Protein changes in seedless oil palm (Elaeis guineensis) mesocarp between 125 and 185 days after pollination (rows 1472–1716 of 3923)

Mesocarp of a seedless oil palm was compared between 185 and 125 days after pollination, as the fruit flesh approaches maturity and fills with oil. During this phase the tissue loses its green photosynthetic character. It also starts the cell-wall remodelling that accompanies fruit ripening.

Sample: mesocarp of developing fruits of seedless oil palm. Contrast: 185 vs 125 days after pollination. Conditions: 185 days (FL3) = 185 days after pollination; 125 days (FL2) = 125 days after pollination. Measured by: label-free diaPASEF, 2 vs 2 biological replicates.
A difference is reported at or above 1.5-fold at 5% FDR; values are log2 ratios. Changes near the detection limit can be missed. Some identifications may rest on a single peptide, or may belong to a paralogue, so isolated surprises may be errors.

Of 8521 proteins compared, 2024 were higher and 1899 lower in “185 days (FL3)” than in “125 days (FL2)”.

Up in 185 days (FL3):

| Gene or accession | Name | Log2 ratio |
| --- | --- | --- |
| ncbi_105047281 | XP_010924442.1 hexokinase-2 isoform X1 | +1.6 |
| ncbi_105048938 | XP_010926744.1 uncharacterized protein LOC105048938 | +1.6 |
| ncbi_105040030 | XP_019704028.1 ATP-citrate synthase alpha chain protein 2 isoform X1 | +1.6 |
| ncbi_105053250 | XP_010932648.1 5-methyltetrahydropteroyltriglutamate--homocysteine methyltransferase 2 | +1.6 |
| ncbi_105048548 | XP_010926189.1 uncharacterized protein LOC105048548 | +1.6 |
| ncbi_105042029 | XP_010917436.1 3-oxoacyl-[acyl-carrier-protein] synthase I, chloroplastic | +1.6 |
| ncbi_105032982 | XP_010905891.1 putative MO25-like protein At5g47540 isoform X1 | +1.6 |
| ncbi_105054172 | XP_010933920.1 CDGSH iron-sulfur domain-containing protein NEET | +1.6 |
| ncbi_105033598 | XP_010906765.1 adenylosuccinate synthetase, chloroplastic | +1.6 |
| ncbi_105033325 | XP_010906376.1 external alternative NAD(P)H-ubiquinone oxidoreductase B2, mitochondrial isoform X1 | +1.6 |
| ncbi_105040655 | XP_010915592.1 nudix hydrolase 15, mitochondrial | +1.6 |
| ncbi_105038040 | XP_010912027.1 probable serine/threonine-protein kinase At1g01540 | +1.6 |
| ncbi_105060862 | XP_010943015.1 tuliposide A-converting enzyme 2, chloroplastic | +1.6 |
| ncbi_105041954 | XP_010917331.1 protein FATTY ACID EXPORT 2, chloroplastic | +1.6 |
| ncbi_105041322 | XP_010916550.1 transmembrane protein 87B | +1.6 |
| ncbi_105045179 | XP_010921653.1 uncharacterized protein LOC105045179 | +1.6 |
| ncbi_105043826 | XP_010919843.1 uncharacterized protein LOC105043826 isoform X1 | +1.6 |
| ncbi_105036492 | XP_010910557.1 alcohol dehydrogenase 1 | +1.6 |
| ncbi_105050383 | NP_001291355.1 probable homogentisate phytyltransferase 1, chloroplastic | +1.6 |
| ncbi_105041040 | XP_010916133.1 ribonuclease 3-like protein 3 isoform X1 | +1.6 |
| ncbi_105055461 | XP_010935577.1 uncharacterized protein LOC105055461 isoform X1 | +1.6 |
| ncbi_105034423 | XP_010907880.1 alternative NAD(P)H-ubiquinone oxidoreductase C1, chloroplastic/mitochondrial isoform X1 | +1.5 |
| ncbi_105046228 | XP_010923043.1 thylakoid ADP,ATP carrier protein, chloroplastic | +1.5 |
| ncbi_105040400 | XP_010915207.1 uncharacterized protein LOC105040400 | +1.5 |
| ncbi_12079426 | YP_006073143.1 ribosomal protein S3 | +1.5 |
| ncbi_105038026 | XP_010912004.3 sterol 3-beta-glucosyltransferase UGT80B1 | +1.5 |
| ncbi_105055788 | XP_010936080.1 bifunctional TH2 protein, mitochondrial | +1.5 |
| ncbi_105039662 | XP_029118717.1 plasma membrane ATPase isoform X1 | +1.5 |
| ncbi_105053794 | XP_010933388.1 threonine dehydratase 1 biosynthetic, chloroplastic | +1.5 |
| ncbi_105049057 | XP_010926894.1 protein PAT1 homolog 1 | +1.5 |
| ncbi_105053521 | XP_010933025.1 dual specificity protein kinase YAK1 homolog isoform X1 | +1.5 |
| ncbi_105053525 | XP_010933034.1 pectin acetylesterase 7 | +1.5 |
| ncbi_105054958 | XP_010934931.1 phosphoglycerate mutase-like protein AT74H | +1.5 |
| ncbi_105034729 | XP_010908287.1 protein EXPORTIN 1A isoform X1 | +1.5 |
| ncbi_105055006 | XP_010934992.1 pyruvate kinase isozyme G, chloroplastic isoform X1 | +1.5 |
| ncbi_105058598 | XP_010939869.1 3-oxoacyl-[acyl-carrier-protein] synthase II, chloroplastic isoform X1 | +1.5 |
| ncbi_105046733 | XP_019706705.1 ABC transporter I family member 10 isoform X1 | +1.5 |
| ncbi_105046284 | XP_019706257.1 LOW QUALITY PROTEIN: alpha-glucan phosphorylase, H isozyme | +1.5 |
| ncbi_105052441 | XP_010931545.1 cytochrome P450 98A2 | +1.5 |
| ncbi_105036113 | XP_010910156.1 putative hydrolase C777.06c | +1.5 |
| ncbi_105047086 | XP_010924183.1 LOW QUALITY PROTEIN: uncharacterized protein LOC105047086 | +1.5 |
| ncbi_105058489 | XP_010939741.1 glucose-6-phosphate isomerase 1, chloroplastic | +1.5 |
| ncbi_105057393 | XP_010938294.1 argininosuccinate lyase, chloroplastic | +1.5 |
| ncbi_105043202 | XP_029119853.1 uncharacterized protein LOC105043202 isoform X1 | +1.5 |
| ncbi_105040792 | XP_010915789.1 3-methyl-2-oxobutanoate hydroxymethyltransferase 1, mitochondrial | +1.5 |
| ncbi_105061315 | XP_010943626.1 uncharacterized protein LOC105061315 | +1.5 |
| ncbi_105057952 | XP_010939030.1 protein CHUP1, chloroplastic | +1.5 |
| ncbi_105044876 | XP_010921236.1 uncharacterized protein LOC105044876 | +1.5 |
| ncbi_105044631 | XP_010920897.1 lipid phosphate phosphatase gamma | +1.5 |
| ncbi_105061345 | XP_010943659.1 ELMO domain-containing protein C | +1.5 |
| ncbi_105045882 | XP_010922611.1 protein TIC 56, chloroplastic | +1.5 |
| ncbi_105035684 | XP_010909633.1 uncharacterized protein LOC105035684 | +1.5 |
| ncbi_105041843 | XP_010917193.1 uncharacterized protein LOC105041843 | +1.5 |
| ncbi_12079448 | YP_006073162.1 hypothetical protein RF1 | +1.5 |
| ncbi_105058894 | XP_010940259.1 phytoene synthase 2, chloroplastic | +1.5 |
| ncbi_105032205 | XP_010904886.1 uncharacterized protein LOC105032205 isoform X1 | +1.5 |
| ncbi_105042514 | XP_010918072.1 uncharacterized protein LOC105042514 | +1.5 |
| ncbi_105041974 | XP_029119438.1 alpha-aminoadipic semialdehyde synthase | +1.5 |
| ncbi_105060884 | XP_010943040.1 protein TIC 22, chloroplastic isoform X1 | +1.5 |
| ncbi_105056492 | XP_010937011.1 protein NRT1/ PTR FAMILY 8.3 | +1.5 |
| ncbi_105050476 | XP_010928814.1 11 kDa late embryogenesis abundant protein | +1.5 |
| ncbi_105035326 | XP_010909164.1 uncharacterized protein LOC105035326 isoform X1 | +1.5 |
| ncbi_105059037 | XP_010940474.1 uncharacterized protein LOC105059037 isoform X1 | +1.5 |
| ncbi_105046896 | XP_010923943.1 protein translation factor SUI1 homolog | +1.5 |
| ncbi_105058567 | XP_010939832.1 cystathionine gamma-synthase 1, chloroplastic | +1.5 |
| ncbi_105042220 | XP_029119510.1 ATP sulfurylase 1, chloroplastic | +1.5 |
| ncbi_105052726 | XP_029122677.1 stem-specific protein TSJT1 isoform X1 | +1.5 |
| ncbi_105039348 | XP_010913788.1 L-arabinokinase isoform X1 | +1.5 |
| ncbi_105044770 | XP_010921077.1 uncharacterized protein LOC105044770 isoform X1 | +1.5 |
| ncbi_105061084 | XP_010943339.1 UDP-glycosyltransferase 89B2 | +1.5 |
| ncbi_105046383 | XP_019706462.1 uncharacterized protein DDB_G0271670 isoform X1 | +1.5 |
| ncbi_105034080 | XP_010907404.1 selT-like protein | +1.5 |
| ncbi_105049611 | XP_010927630.2 uncharacterized protein LOC105049611 | +1.5 |
| ncbi_105047509 | XP_010924753.1 BURP domain-containing protein 3 | +1.5 |
| ncbi_105046914 | XP_010923979.1 sulfhydryl oxidase 2 isoform X1 | +1.5 |
| ncbi_12079433 | YP_006073148.1 hypothetical protein RF2 | +1.5 |
| ncbi_105061083 | XP_010943338.1 flavonol 3-O-glucosyltransferase UGT89B1-like | +1.5 |
| ncbi_105056623 | XP_010937183.1 methyltransferase-like protein 7A | +1.5 |
| ncbi_105055927 | XP_010936260.1 uncharacterized protein LOC105055927 | +1.5 |
| ncbi_105053926 | XP_010933566.1 pentatricopeptide repeat-containing protein At1g02150 | +1.5 |
| ncbi_105051486 | XP_010930271.1 tobamovirus multiplication protein 1 | +1.5 |
| ncbi_105035778 | XP_010909776.1 1,4-dihydroxy-2-naphthoyl-CoA thioesterase 1 | +1.5 |
| ncbi_12079399 | YP_006073113.1 acetyl-CoA carboxylase carboxyltransferase beta subunit | +1.5 |
| ncbi_105050202 | XP_010928434.1 enoyl-[acyl-carrier-protein] reductase | +1.5 |
| ncbi_105055869 | XP_010936181.1 putative uridine kinase C227.14 isoform X1 | +1.5 |
| ncbi_105056491 | XP_010937010.1 protein NRT1/ PTR FAMILY 8.3 | +1.5 |
| ncbi_105055424 | XP_010935530.1 probable acyl-activating enzyme 5, peroxisomal | +1.5 |
| ncbi_105057134 | XP_010937915.1 importin subunit beta-1 | +1.5 |
| ncbi_105056095 | XP_010936478.1 ATP-dependent zinc metalloprotease FTSH 12, chloroplastic isoform X1 | +1.5 |
| ncbi_105032884 | XP_010905778.1 serine protease SPPA, chloroplastic isoform X1 | +1.5 |
| ncbi_105044658 | XP_029120279.1 nuclear transcription factor Y subunit B-1 isoform X1 | +1.5 |
| ncbi_105034371 | XP_010907806.1 D-xylose-proton symporter-like 3, chloroplastic | +1.5 |
| ncbi_105039947 | XP_010914580.1 ATP-citrate synthase beta chain protein 1 isoform X1 | +1.5 |
| ncbi_105037062 | XP_010911066.1 1,4-dihydroxy-2-naphthoyl-CoA thioesterase 1 | +1.4 |
| ncbi_105054083 | XP_010933787.1 cytochrome b5 | +1.4 |
| ncbi_105055684 | XP_010935910.1 pyruvate kinase isozyme A, chloroplastic | +1.4 |
| ncbi_105056224 | XP_010936646.1 peroxidase 72 | +1.4 |
| ncbi_105032435 | XP_010905189.1 6-phosphogluconate dehydrogenase, decarboxylating 1, chloroplastic | +1.4 |
| ncbi_105053242 | XP_010932638.1 GDT1-like protein 5 | +1.4 |
| ncbi_105056718 | XP_010937328.1 probable lipoxygenase 6 | +1.4 |
| ncbi_105046823 | XP_010923854.3 CASP-like protein 2D1 | +1.4 |
| ncbi_105052827 | XP_010932071.1 25.3 kDa vesicle transport protein isoform X1 | +1.4 |
| ncbi_105045667 | XP_010922333.1 protein TRIGALACTOSYLDIACYLGLYCEROL 2, chloroplastic | +1.4 |
| ncbi_105032429 | XP_010905183.1 transmembrane protein 184C | +1.4 |
| ncbi_105033507 | XP_019702229.1 pentatricopeptide repeat-containing protein ELI1, chloroplastic isoform X1 | +1.4 |
| ncbi_105060305 | XP_010942268.1 D-aminoacyl-tRNA deacylase isoform X1 | +1.4 |
| ncbi_105037409 | XP_010911380.1 enoyl-CoA delta isomerase 1, peroxisomal | +1.4 |
| ncbi_105045932 | XP_010922677.1 alanine--glyoxylate aminotransferase 2 homolog 3, mitochondrial | +1.4 |
| ncbi_105044799 | XP_010921116.1 5-amino-6-(5-phospho-D-ribitylamino)uracil phosphatase, chloroplastic | +1.4 |
| ncbi_105056520 | XP_010937040.1 uncharacterized protein LOC105056520 | +1.4 |
| ncbi_105042494 | XP_010918036.1 uncharacterized protein LOC105042494 | +1.4 |
| ncbi_105035125 | XP_010908851.1 phosphatidylinositol 3,4,5-trisphosphate 3-phosphatase and protein-tyrosine-phosphatase PTEN2A | +1.4 |
| ncbi_105034067 | XP_010907390.1 adenine phosphoribosyltransferase 1 | +1.4 |
| ncbi_105047033 | XP_010924117.1 uncharacterized protein LOC105047033 isoform X1 | +1.4 |
| ncbi_105034264 | XP_010907643.1 carotene epsilon-monooxygenase, chloroplastic isoform X1 | +1.4 |
| ncbi_105041676 | XP_010916966.1 4-alpha-glucanotransferase DPE1, chloroplastic/amyloplastic isoform X1 | +1.4 |
| ncbi_105051739 | XP_010930630.1 probable pectinesterase/pectinesterase inhibitor 51 | +1.4 |
| ncbi_105049284 | XP_010927188.1 isoamylase 1, chloroplastic | +1.4 |
| ncbi_105056221 | XP_029123718.1 ribose-phosphate pyrophosphokinase 4 isoform X1 | +1.4 |
| ncbi_105034134 | XP_010907485.1 uncharacterized protein LOC105034134 | +1.4 |
| ncbi_105054141 | XP_010933883.1 protein COFACTOR ASSEMBLY OF COMPLEX C SUBUNIT B CCB2, chloroplastic isoform X1 | +1.4 |
| ncbi_109506279 | XP_019708399.1 ras-related protein RABC1 isoform X1 | +1.4 |
| ncbi_105049301 | XP_010927211.1 UDP-sugar pyrophosphorylase | +1.4 |

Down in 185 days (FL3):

| Gene or accession | Protein | Log2 ratio |
| --- | --- | --- |
| ncbi_105050133 | XP_010928331.1 PX domain-containing protein EREL1 isoform X1 | -1.4 |
| ncbi_105057079 | XP_010937832.1 serine carboxypeptidase-like 27 | -1.4 |
| ncbi_105057776 | XP_010938772.2 probable prefoldin subunit 5 | -1.4 |
| ncbi_105040120 | XP_010914805.1 pectin acetylesterase 10 isoform X1 | -1.4 |
| ncbi_105039774 | XP_010914341.2 putative E3 ubiquitin-protein ligase RF298 isoform X1 | -1.4 |
| ncbi_105042768 | XP_010918389.1 osmotin-like protein | -1.4 |
| ncbi_105041602 | XP_010916848.1 14-3-3 protein 7 isoform X1 | -1.4 |
| ncbi_105040423 | XP_010915235.1 histone deacetylase 2 isoform X1 | -1.4 |
| ncbi_105047394 | XP_010924614.1 14-3-3-like protein D | -1.4 |
| ncbi_105061212 | XP_010943498.1 glutathione S-transferase F10 | -1.4 |
| ncbi_105047935 | XP_019704856.1 peptidyl-prolyl cis-trans isomerase CYP38, chloroplastic isoform X1 | -1.4 |
| ncbi_105049674 | XP_029122520.1 universal stress protein PHOS32 isoform X1 | -1.4 |
| ncbi_105057613 | XP_019710184.1 protein LONG AFTER FAR-RED 3 isoform X1 | -1.4 |
| ncbi_105057021 | XP_010937753.1 uncharacterized protein LOC105057021 isoform X1 | -1.4 |
| ncbi_105054190 | XP_010933938.1 ubiquitin fusion degradation protein 1 homolog isoform X1 | -1.4 |
| ncbi_105053346 | XP_010932747.1 YTH domain-containing protein ECT4 | -1.4 |
| ncbi_105043251 | XP_010919027.1 peroxidase 5-like | -1.4 |
| ncbi_105035404 | XP_010909252.1 elongation factor Tu, mitochondrial | -1.4 |
| ncbi_105045968 | XP_010922730.1 pentatricopeptide repeat-containing protein At5g15300 | -1.4 |
| ncbi_105037855 | XP_010911772.1 glutathione S-transferase U17 | -1.4 |
| ncbi_105040475 | XP_010915316.1 serine/threonine protein phosphatase 2A 55 kDa regulatory subunit B beta isoform isoform X1 | -1.4 |
| ncbi_105035987 | XP_019703063.1 nucleolin 2 | -1.4 |
| ncbi_105042376 | XP_010917854.1 inactive protein RESTRICTED TEV MOVEMENT 2 | -1.4 |
| ncbi_105045344 | XP_010921891.1 glucan endo-1,3-beta-glucosidase | -1.4 |
| ncbi_105044047 | XP_010920129.1 probable L-ascorbate peroxidase 4, peroxisomal isoform X1 | -1.4 |
| ncbi_105034225 | XP_010907582.1 protein ABSCISIC ACID-INSENSITIVE 5 | -1.4 |
| ncbi_105046060 | XP_010922854.1 probable glutathione S-transferase | -1.4 |
| ncbi_105034477 | XP_010907961.1 methyl-CpG-binding domain-containing protein 11 | -1.4 |
| ncbi_105042436 | XP_010917954.1 methyl-CpG-binding domain-containing protein 11 | -1.4 |
| ncbi_105049560 | XP_010927551.1 28 kDa ribonucleoprotein, chloroplastic | -1.4 |
| ncbi_105047922 | XP_010925360.1 mitochondrial outer membrane protein porin 1 | -1.4 |
| ncbi_105045049 | XP_010921510.1 universal stress protein A-like protein | -1.4 |
| ncbi_105051784 | XP_010930686.2 ultraviolet-B receptor UVR8 isoform X1 | -1.4 |
| ncbi_105052649 | XP_010931836.1 calcium homeostasis endoplasmic reticulum protein | -1.4 |
| ncbi_105050088 | XP_010928258.1 homeobox protein knotted-1-like 13 isoform X1 | -1.4 |
| ncbi_105042003 | XP_010917402.1 40S ribosomal protein SA | -1.4 |
| ncbi_105059506 | XP_010941128.1 uncharacterized protein LOC105059506 | -1.4 |
| ncbi_105044122 | XP_029120077.1 transcription initiation factor IIB isoform X1 | -1.4 |
| ncbi_105033439 | XP_010906556.1 polyadenylate-binding protein 2 isoform X1 | -1.4 |
| ncbi_105045643 | XP_010922296.1 uncharacterized protein At2g37660, chloroplastic | -1.4 |
| ncbi_105040994 | XP_010916067.1 uncharacterized protein LOC105040994 | -1.4 |
| ncbi_105043551 | XP_010919426.1 subtilisin-like protease SBT1.2 | -1.4 |
| ncbi_105048643 | XP_010926331.1 cytochrome c oxidase subunit 6b-1 | -1.4 |
| ncbi_105039098 | XP_010913399.1 LOW QUALITY PROTEIN: STOREKEEPER protein-like | -1.4 |
| ncbi_105047242 | XP_010924377.1 thioredoxin-like protein CITRX, chloroplastic | -1.4 |
| ncbi_105035213 | XP_010908978.1 flowering time control protein FPA | -1.4 |
| ncbi_105035870 | XP_019703028.1 subtilisin-like protease SBT1.7 | -1.4 |
| ncbi_105047371 | XP_010924587.1 uncharacterized protein LOC105047371 isoform X1 | -1.4 |
| ncbi_105032445 | XP_010905200.1 small ribosomal subunit biogenesis GTPase RsgA 1, mitochondrial | -1.4 |
| ncbi_105040911 | XP_010915962.1 sirohydrochlorin ferrochelatase, chloroplastic isoform X1 | -1.4 |
| ncbi_105033395 | XP_010906466.1 perakine reductase | -1.4 |
| ncbi_105039505 | XP_010913976.1 uncharacterized protein LOC105039505 | -1.4 |
| ncbi_105054944 | XP_010934904.1 NAC domain-containing protein 14 isoform X1 | -1.4 |
| ncbi_105050978 | XP_010929518.1 tyrosyl-DNA phosphodiesterase 2 isoform X1 | -1.4 |
| ncbi_105042421 | XP_010917924.1 protein WVD2-like 4 | -1.4 |
| ncbi_105059102 | XP_010940610.1 serine/threonine-protein phosphatase PP1 | -1.4 |
| ncbi_105050201 | XP_010928433.1 omega-6 fatty acid desaturase, endoplasmic reticulum isozyme 2 | -1.4 |
| ncbi_105057221 | XP_010938037.1 thioredoxin H4-1 | -1.4 |
| ncbi_105036078 | XP_010910121.1 cytochrome P450 71A1 | -1.4 |
| ncbi_105050874 | XP_010929387.1 60S acidic ribosomal protein P3 | -1.4 |
| ncbi_105059146 | XP_010940704.1 heterogeneous nuclear ribonucleoprotein Q isoform X1 | -1.4 |
| ncbi_105033155 | XP_010906139.1 PLASMODESMATA CALLOSE-BINDING PROTEIN 3 | -1.4 |
| ncbi_105048663 | XP_010926358.1 protein CutA 1, chloroplastic | -1.4 |
| ncbi_105045656 | XP_010922315.1 serine/arginine-rich SC35-like splicing factor SCL30 | -1.4 |
| ncbi_105033527 | XP_010906684.1 WD repeat-containing protein 43 isoform X1 | -1.4 |
| ncbi_105035442 | XP_010909300.2 protein RALF-like 33 | -1.4 |
| ncbi_105037431 | XP_019703374.1 LOW QUALITY PROTEIN: subtilisin-like protease SBT1.9 | -1.4 |
| ncbi_105055762 | XP_010936039.1 light-inducible protein CPRF2 isoform X1 | -1.3 |
| ncbi_105055164 | XP_010935208.1 GDSL esterase/lipase At4g16230 isoform X1 | -1.3 |
| ncbi_105050966 | XP_010929499.1 multiple organellar RNA editing factor 8, chloroplastic/mitochondrial | -1.3 |
| ncbi_105046876 | XP_010923923.1 pentatricopeptide repeat-containing protein At1g61870, mitochondrial | -1.3 |
| ncbi_105046188 | XP_010923011.1 probably inactive leucine-rich repeat receptor-like protein kinase IMK2 | -1.3 |
| ncbi_105055432 | XP_029123506.1 ENHANCER OF AG-4 protein 2 isoform X1 | -1.3 |
| ncbi_105032677 | XP_010905489.1 seed lectin beta chain | -1.3 |
| ncbi_105048011 | XP_010925494.1 RGG repeats nuclear RNA binding protein A | -1.3 |
| ncbi_105050479 | XP_010928827.2 LOW QUALITY PROTEIN: zinc finger CCCH domain-containing protein 31 | -1.3 |
| ncbi_105044459 | XP_010920671.1 organelle RRM domain-containing protein 2, mitochondrial | -1.3 |
| ncbi_105051946 | XP_010930902.1 protein RALF-like 34 | -1.3 |
| ncbi_105057101 | XP_010937862.2 peptidyl-prolyl cis-trans isomerase E | -1.3 |
| ncbi_105035496 | XP_010909370.1 protein DJ-1 homolog D | -1.3 |
| ncbi_105055079 | XP_010935092.1 uncharacterized protein LOC105055079 | -1.3 |
| ncbi_105044492 | XP_029120250.1 protein-tyrosine-phosphatase MKP1 isoform X1 | -1.3 |
| ncbi_105049242 | XP_010927122.1 leucine-rich repeat extensin-like protein 2 | -1.3 |
| ncbi_105047736 | XP_029121163.1 leucine-rich repeat extensin-like protein 4 | -1.3 |
| ncbi_105052633 | XP_010931809.1 uncharacterized protein LOC105052633 | -1.3 |
| ncbi_105033206 | XP_029117089.1 isoaspartyl peptidase/L-asparaginase 1 isoform X1 | -1.3 |
| ncbi_105056367 | XP_010936839.1 non-functional NADPH-dependent codeinone reductase 2 | -1.3 |
| ncbi_105049205 | XP_010927076.1 ubiquitin carboxyl-terminal hydrolase 2 | -1.3 |
| ncbi_105049044 | XP_010926882.1 probable aspartyl protease At4g16563 | -1.3 |
| ncbi_105055362 | XP_010935426.1 zinc finger CCCH domain-containing protein 32 | -1.3 |
| ncbi_105058325 | XP_029124256.1 NAP1-related protein 2 isoform X1 | -1.3 |
| ncbi_105046898 | XP_010923945.1 thiamine thiazole synthase, chloroplastic | -1.3 |
| ncbi_105061416 | XP_010943758.1 la protein 1 | -1.3 |
| ncbi_105039513 | XP_010913985.1 putative 4-hydroxy-4-methyl-2-oxoglutarate aldolase 3 | -1.3 |
| ncbi_105032309 | XP_010905021.1 translation initiation factor IF3-2, chloroplastic isoform X1 | -1.3 |
| ncbi_105037184 | XP_010911178.1 putrescine hydroxycinnamoyltransferase 1 | -1.3 |
| ncbi_105047603 | XP_010924897.1 probable protein phosphatase 2C 5 | -1.3 |
| ncbi_105047187 | XP_010924305.1 60S acidic ribosomal protein P2A | -1.3 |
| ncbi_105061429 | XP_010943770.1 uncharacterized protein LOC105061429 | -1.3 |
| ncbi_105042037 | XP_010917443.1 probable polygalacturonase | -1.3 |
| ncbi_105047333 | XP_010924524.1 uncharacterized protein LOC105047333 isoform X2 | -1.3 |
| ncbi_105058859 | XP_010940219.1 DNA-binding protein MNB1B | -1.3 |
| ncbi_105044445 | XP_010920650.1 glutathione hydrolase 3 | -1.3 |
| ncbi_105049095 | XP_010926953.1 DNA-damage-repair/toleration protein DRT111, chloroplastic | -1.3 |
| ncbi_105054260 | XP_010934050.1 RRP15-like protein | -1.3 |
| ncbi_105042727 | XP_010918326.1 NADH dehydrogenase [ubiquinone] 1 beta subcomplex subunit 7 | -1.3 |
| ncbi_105059087 | XP_010940561.1 protein SRC2 | -1.3 |
| ncbi_105039426 | XP_010913861.1 cinnamoyl-CoA reductase 1 | -1.3 |
| ncbi_105033883 | XP_010907155.1 60S acidic ribosomal protein P2B | -1.3 |
| ncbi_105040594 | XP_010915489.1 peroxidase P7 | -1.3 |
| ncbi_105047042 | XP_010924127.1 zinc finger BED domain-containing protein RICESLEEPER 1 | -1.3 |
| ncbi_105059085 | XP_019710996.1 sec-independent protein translocase protein TATB, chloroplastic isoform X1 | -1.3 |
| ncbi_105041441 | XP_010916719.2 uncharacterized protein LOC105041441 | -1.3 |
| ncbi_105037218 | XP_010911210.1 probable aquaporin TIP1-1 | -1.3 |
| ncbi_105046698 | XP_019706932.1 suppressor protein SRP40 isoform X1 | -1.3 |
| ncbi_105058879 | XP_010940240.2 calcium-dependent protein kinase 26 | -1.3 |
| ncbi_105047307 | XP_010924482.1 RGG repeats nuclear RNA binding protein A | -1.3 |
| ncbi_105057194 | XP_010937996.2 alpha-galactosidase 3 isoform X1 | -1.3 |
| ncbi_105051477 | XP_010930251.1 ER membrane protein complex subunit 10 | -1.3 |
| ncbi_105041665 | XP_010916943.1 LRR receptor kinase BAK1 | -1.3 |
| ncbi_105059378 | XP_010940958.1 heterogeneous nuclear ribonucleoprotein Q | -1.3 |
| ncbi_105042861 | XP_010918507.1 thylakoid lumenal 17.4 kDa protein, chloroplastic | -1.3 |